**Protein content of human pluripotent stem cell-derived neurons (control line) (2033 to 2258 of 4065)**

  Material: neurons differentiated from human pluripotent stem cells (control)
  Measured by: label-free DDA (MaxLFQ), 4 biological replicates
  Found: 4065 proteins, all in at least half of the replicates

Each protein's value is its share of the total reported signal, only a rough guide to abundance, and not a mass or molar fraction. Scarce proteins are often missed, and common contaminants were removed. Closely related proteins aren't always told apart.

2033. NOVA1 — 40 ppm
2034. AGFG1 — 40 ppm
2035. DHX57 — 40 ppm
2036. HBS1L — 40 ppm
2037. TSC22D1 — 40 ppm
2038. NUDT2 — 40 ppm
2039. PLEKHA5 — 40 ppm
2040. NELFE — 40 ppm
2041. RBM6 — 40 ppm
2042. STK39 — 40 ppm
2043. DHCR7 — 40 ppm
2044. NELFA — 40 ppm
2045. MEST — 40 ppm
2046. TRIP12 — 40 ppm
2047. SDCBP — 40 ppm
2048. GTPBP4 — 40 ppm
2049. FKBP8 — 40 ppm
2050. WASHC2C/WASHC2A — 40 ppm
2051. ATP6V1C1 — 40 ppm
2052. NUP35 — 40 ppm
2053. ASAH1 — 40 ppm
2054. VPS16 — 40 ppm
2055. NAA50 — 40 ppm
2056. SQLE — 39 ppm
2057. ACOT13 — 39 ppm
2058. ACSL1 — 39 ppm
2059. LCMT1 — 39 ppm
2060. HSPA13 — 39 ppm
2061. RAB2B — 39 ppm
2062. PDXK — 39 ppm
2063. TXLNA — 39 ppm
2064. MPI — 39 ppm
2065. ALDH3A2 — 39 ppm
2066. CYP51A1 — 39 ppm
2067. ARHGAP5 — 39 ppm
2068. FBXO2 — 39 ppm
2069. HOOK3 — 39 ppm
2070. PSME3 — 39 ppm
2071. FERMT2 — 39 ppm
2072. PTRHD1 — 39 ppm
2073. CPT2 — 39 ppm
2074. DR1 — 39 ppm
2075. QKI — 39 ppm
2076. DCP1A — 39 ppm
2077. ALCAM — 39 ppm
2078. CTIF — 39 ppm
2079. HIBADH — 39 ppm
2080. DNAJC6 — 39 ppm
2081. TMEM30A — 39 ppm
2082. PWP1 — 39 ppm
2083. GTF2F2 — 39 ppm
2084. GRWD1 — 39 ppm
2085. CRYZL1 — 38 ppm
2086. FAM162A — 38 ppm
2087. TCF25 — 38 ppm
2088. PREPL — 38 ppm
2089. EBP — 38 ppm
2090. GOLIM4 — 38 ppm
2091. CSNK1A1/CSNK1A1L — 38 ppm
2092. MKI67 — 38 ppm
2093. SNAPIN — 38 ppm
2094. CLGN — 38 ppm
2095. ACBD3 — 38 ppm
2096. DIP2B — 38 ppm
2097. KIF5A — 38 ppm
2098. AIDA — 38 ppm
2099. TIMM50 — 38 ppm
2100. TSNAX — 38 ppm
2101. ECI2 — 38 ppm
2102. PPM1B — 38 ppm
2103. PDXDC1 — 38 ppm
2104. SAR1B — 38 ppm
2105. YTHDF1 — 38 ppm
2106. NRXN1 — 38 ppm
2107. LEMD2 — 38 ppm
2108. TRRAP — 38 ppm
2109. ATP6V1G2 — 38 ppm
2110. PDCL3 — 38 ppm
2111. GMPR2 — 38 ppm
2112. NUDCD1 — 38 ppm
2113. CORO2B — 38 ppm
2114. RRP1B — 38 ppm
2115. NAXE — 38 ppm
2116. MTHFD1L — 37 ppm
2117. CELF2 — 37 ppm
2118. EPB41L2 — 37 ppm
2119. MPRIP — 37 ppm
2120. PAK3 — 37 ppm
2121. SCAMP3 — 37 ppm
2122. HSPE1-MOB4 — 37 ppm
2123. IPO4 — 37 ppm
2124. TEX10 — 37 ppm
2125. RELCH — 37 ppm
2126. CNOT9 — 37 ppm
2127. EPHB2 — 37 ppm
2128. ATP2B1 — 37 ppm
2129. MYBBP1A — 37 ppm
2130. MTCL1 — 37 ppm
2131. ZRANB2 — 37 ppm
2132. DICER1 — 37 ppm
2133. CDV3 — 37 ppm
2134. ELAVL2 — 37 ppm
2135. LSM12 — 37 ppm
2136. AGAP3 — 37 ppm
2137. TOR1AIP1 — 37 ppm
2138. FIBP — 37 ppm
2139. MTAP — 37 ppm
2140. ZNF629 — 37 ppm
2141. POU3F2 — 37 ppm
2142. EIF2AK2 — 37 ppm
2143. TUBB1 — 37 ppm
2144. GUK1 — 36 ppm
2145. NDUFA10 — 36 ppm
2146. NUDT16L1 — 36 ppm
2147. SNX27 — 36 ppm
2148. RBM15B — 36 ppm
2149. PHC2 — 36 ppm
2150. RAD21 — 36 ppm
2151. NAT10 — 36 ppm
2152. CDKN1B — 36 ppm
2153. GNAI1 — 36 ppm
2154. VPS33A — 36 ppm
2155. DDX24 — 36 ppm
2156. AP2S1 — 36 ppm
2157. TCF12 — 36 ppm
2158. GYS1 — 36 ppm
2159. PBDC1 — 36 ppm
2160. RPL35 — 36 ppm
2161. ADISSP — 36 ppm
2162. CAMK2G — 36 ppm
2163. RAI14 — 36 ppm
2164. SNX3 — 36 ppm
2165. GAK — 36 ppm
2166. RNF40 — 36 ppm
2167. FABP7 — 36 ppm
2168. TRAPPC8 — 36 ppm
2169. DMD — 36 ppm
2170. RPL38 — 36 ppm
2171. Q6ZTK2 – Putative uncharacterized protein LOC400499 — 35 ppm
2172. CCDC6 — 35 ppm
2173. GATAD2B — 35 ppm
2174. POLDIP2 — 35 ppm
2175. RNF214 — 35 ppm
2176. FN3KRP — 35 ppm
2177. FBLL1 — 35 ppm
2178. PIP4K2C — 35 ppm
2179. EMC1 — 35 ppm
2180. ETHE1 — 35 ppm
2181. RPL37A — 35 ppm
2182. NDUFS4 — 35 ppm
2183. NCSTN — 35 ppm
2184. TRIM24 — 35 ppm
2185. RPE — 35 ppm
2186. STAG1 — 35 ppm
2187. REEP1 — 35 ppm
2188. NUP54 — 35 ppm
2189. PDE4B — 35 ppm
2190. POLR2C — 35 ppm
2191. MARK3 — 35 ppm
2192. CCS — 35 ppm
2193. MARK2 — 35 ppm
2194. PTCD3 — 34 ppm
2195. TOP2A — 34 ppm
2196. TMX4 — 34 ppm
2197. RPRD1A — 34 ppm
2198. RHOT1 — 34 ppm
2199. ARSB — 34 ppm
2200. PBK — 34 ppm
2201. COPS7B — 34 ppm
2202. PLBD2 — 34 ppm
2203. RBBP9 — 34 ppm
2204. GRPEL1 — 34 ppm
2205. EVL — 34 ppm
2206. SACM1L — 34 ppm
2207. DHTKD1 — 34 ppm
2208. CD99L2 — 34 ppm
2209. MAPKAPK2 — 34 ppm
2210. FADS1 — 34 ppm
2211. PLXNA2 — 34 ppm
2212. SYNRG — 34 ppm
2213. NUP43 — 34 ppm
2214. DVL2 — 34 ppm
2215. TKFC — 34 ppm
2216. LZTFL1 — 34 ppm
2217. SEC63 — 34 ppm
2218. NUP160 — 34 ppm
2219. GLB1 — 34 ppm
2220. PTPRS — 34 ppm
2221. RER1 — 34 ppm
2222. LPCAT1 — 34 ppm
2223. GTF3C5 — 33 ppm
2224. CSTF3 — 33 ppm
2225. ZNF618 — 33 ppm
2226. FOXK1 — 33 ppm
2227. NUBP2 — 33 ppm
2228. RAB3A — 33 ppm
2229. ZC3HC1 — 33 ppm
2230. FAHD2A/FAHD2B — 33 ppm
2231. RPRD2 — 33 ppm
2232. WDR44 — 33 ppm
2233. GLRX — 33 ppm
2234. ABR — 33 ppm
2235. TMED9 — 33 ppm
2236. SNRPE — 33 ppm
2237. ARIH1 — 33 ppm
2238. ROR2 — 33 ppm
2239. NUP85 — 33 ppm
2240. ZW10 — 33 ppm
2241. NPC2 — 33 ppm
2242. GLUL — 33 ppm
2243. MCRIP1 — 33 ppm
2244. RTCA — 33 ppm
2245. DRAP1 — 33 ppm
2246. CDK2 — 33 ppm
2247. ZNF503 — 33 ppm
2248. APRT — 33 ppm
2249. CRAT — 33 ppm
2250. HIP1R — 33 ppm
2251. IGF2R — 33 ppm
2252. EHMT1 — 33 ppm
2253. ADPGK — 33 ppm
2254. COL6A1 — 32 ppm
2255. RAD23A — 32 ppm
2256. TIMM9 — 32 ppm
2257. PTN — 32 ppm
2258. TM9SF2 — 32 ppm